# Leucine rich repeat containing 8 VRAC subunit A (LRRC8A), Canis lupus

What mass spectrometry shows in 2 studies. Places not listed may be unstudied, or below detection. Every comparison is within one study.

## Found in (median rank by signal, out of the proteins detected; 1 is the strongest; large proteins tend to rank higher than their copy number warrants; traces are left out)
• endothelial colony-forming cells	#690 of 7200 (1 study)

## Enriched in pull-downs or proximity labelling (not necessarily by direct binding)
• anti-GFP pull-downs from MDCK-C7 cells expressing tagged human claudins or GFP | claudin 11 pull-down vs GFP alone | 3.2× (n=4)
• anti-GFP pull-downs from MDCK-C7 cells expressing tagged human claudins or GFP | claudin 14 pull-down vs GFP alone | 2× (n=4)
• anti-GFP pull-downs from MDCK-C7 cells expressing tagged human claudins or GFP | claudin 18.1 pull-down vs GFP alone | 2.9× (n=4)
• anti-GFP pull-downs from MDCK-C7 cells expressing tagged human claudins or GFP | claudin 18.2 pull-down vs GFP alone | 2.3× (n=4); this study has 2 more such comparisons